Homo sapiens PNMA8A (Paraneoplastic antigen-like protein 8A) [Q86V59]

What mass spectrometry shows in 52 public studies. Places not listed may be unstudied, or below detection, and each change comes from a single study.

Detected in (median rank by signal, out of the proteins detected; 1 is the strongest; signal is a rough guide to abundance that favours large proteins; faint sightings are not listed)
germinal vesicle oocytes — no. 200 of 6000 (1 study)
2-cell embryo — no. 230 of 6100 (1 study)
blastocyst — no. 320 of 5800 (1 study)
MO3.13 cells — no. 1000 of 1700 (3 studies, 690 to 1900)
RH36 cells — no. 1900 of 4300 (1 study)
KCNR cells — no. 3900 of 8700 (1 study)
HEK293T cells — no. 3600 of 7400 (6 studies, 1000 to 6300)
RD cells — no. 3900 of 7700 (2 studies, 2700 to 5200)
iPSC-derived dopaminergic neurons — no. 4200 of 8800 (1 study)
dentate gyrus — no. 3200 of 4900 (1 study)
embryoid bodies — no. 4500 of 9500 (1 study)
Mast97 cells — no. 4400 of 8700 (1 study)
MAST109 cells — no. 4500 of 8700 (1 study)
hippocampus — no. 3500 of 5300 (1 study)
cancer cell lines — no. 4500 of 7300 (1 study)
induced pluripotent stem cells — no. 4700 of 7600 (2 studies, 4400 to 5100)
iPSC-derived neuronal cells — no. 4800 of 7600 (1 study)
A375 cells — no. 5100 of 8500 (2 studies, 5000 to 5200)
TT cells — no. 5000 of 8100 (1 study)
embryonic stem cells — no. 5500 of 9300 (2 studies)
SH-SY5Y cells — no. 5500 of 9000 (2 studies, 4900 to 6000)
K562 cells — no. 5300 of 8100 (1 study)
cerebral organoids — no. 5100 of 7800 (1 study)
Jurkat cells — no. 5200 of 7600 (2 studies, 5100 to 5200)
COR-L24 cells — no. 5400 of 8500 (1 study)
iPSC-derived neural cells — no. 5400 of 8300 (1 study)
trophectoderm-like cells — no. 5600 of 8600 (1 study)
iPSC-derived cardiomyocytes — no. 6500 of 11000 (1 study)
D283 Med cells — no. 6200 of 9600 (1 study)
prefrontal cortex — no. 5900 of 8500 (1 study)
Merkel cell carcinoma xenograft tumor (Homo sapiens with Mus musculus) — no. 6600 of 11000 (1 study)

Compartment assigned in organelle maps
nucleolus — HEK293 cells
ribosome and other large protein complexes — A549 cells

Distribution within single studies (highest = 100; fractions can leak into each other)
CAL-51 cells 100, HCC38 cells 44, HCC1143 cells 30, BT-20 cells 19, down to MDA-MB-157 cells 14
Jurkat cells 100, MOLT-14 cells 58, PF-382 cells 54, KOPN-8 cells 33, down to MHH-CALL-2 cells 4

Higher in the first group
human HEK293T cells; chronic heat stress 39 °C for 4 days vs 37 °C, Hsp90α knockout: 1.6-fold (n=3)
human HEK293T cells; MG132 vs DMSO in complete medium: 2.7-fold (n=4)
human K029A melanoma cells; chronic BRAF-inhibitor resistant vs parental, both DMSO-treated: 12-fold (n=3)
early-stage non-small cell lung cancer tumours; large cell neuroendocrine carcinoma vs adenocarcinoma: 1.6-fold (n=10)

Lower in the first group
BRAF-inhibitor-resistant human A375R melanoma cells selected with PLX4032; CR-1-31-B (10 nM, 36 h) vs DMSO: 1.5-fold (n=4)
human A549 cells; influenza A virus infection (18 h) vs mock: quantified only in mock (n=3)
embryoid bodies differentiated from human HS980 embryonic stem cells vs human HS980 embryonic stem cells; embryoid body differentiation vs undifferentiated stem cells: 2.3-fold (n=3)
human GSC456 glioblastoma stem cells; YRDC knockdown vs control knockdown, both in high threonine medium: 1.3-fold (n=4)
H9 human embryonic stem cells differentiating into induced neurons by NGN2 induction; day 1 vs day 0 of neuronal differentiation: 1.5-fold (n=2)
H9 human embryonic stem cells differentiating into induced neurons by NGN2 induction; day 6 vs day 0 of neuronal differentiation: 1.5-fold (n=2)
H9 human embryonic stem cells differentiating into induced neurons by NGN2 induction; day 8 vs day 0 of neuronal differentiation: 1.4-fold (n=2)
H9 human embryonic stem cells differentiating into induced neurons by NGN2 induction; day 10 vs day 0 of neuronal differentiation: 2-fold (n=2)
H9 human embryonic stem cells differentiating into induced neurons by NGN2 induction; day 12 vs day 0 of neuronal differentiation: 1.6-fold (n=2)
human iPSC-derived endothelial cells vs human induced pluripotent stem cells; iPSC-derived endothelial cells (day 21) vs undifferentiated iPSCs: quantified only in iPSC (n=3)
human induced pluripotent stem cells differentiated into keratinocytes in culture; day 17 of differentiation vs day 0: 2.4-fold (n=5)
human KOLF2.1J iPSCs differentiated into neurons in culture; day 28 of neuronal differentiation vs undifferentiated iPSCs: 1.7-fold (n=5)
human iPSC-derived (KOLF2.1J) neurons differentiated for 21 days; HSV-1 (MOI 0.1, 5 days) vs mock infection: quantified only in mock 5 d (n=3)
human Ff-I01 iPSCs differentiated into hepatocyte-like cells in 2D culture; day 4 of differentiation vs day 0 iPSCs: 2.6-fold (n=2)
human Ff-I01 iPSCs differentiated into hepatocyte-like cells in 2D culture; day 17 of differentiation vs day 0 iPSCs: 2.7-fold (n=2)
human Ff-I01 iPSCs differentiated into hepatocyte-like cells in 2D culture; day 21 of differentiation vs day 0 iPSCs: 2.4-fold (n=3)
human ReNcell neural stem cells differentiated into neurons; day 3 vs day 0 of neuronal induction, 3D culture: 1.5-fold (n=2)
human ReNcell neural stem cells differentiated into neurons; day 8 vs day 0 of neuronal induction, 3D culture: 1.4-fold (n=2)
human SH-SY5Y neuroblastoma cells; differentiated vs undifferentiated, wild type: quantified only in Undiff WT (n=3)
human naive pluripotent stem cells differentiated in 2D culture toward trophectoderm; 2% DMSO vs N2B27 medium without DMSO: 2.1-fold

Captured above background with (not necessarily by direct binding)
streptavidin pull-downs of biotinylated proteins from human HEK293T cells expressing miniTurbo fusions; MAFG miniTurbo pull-down (DMSO) vs NLS-miniTurbo control: quantified only in MAFG DMSO (n=2)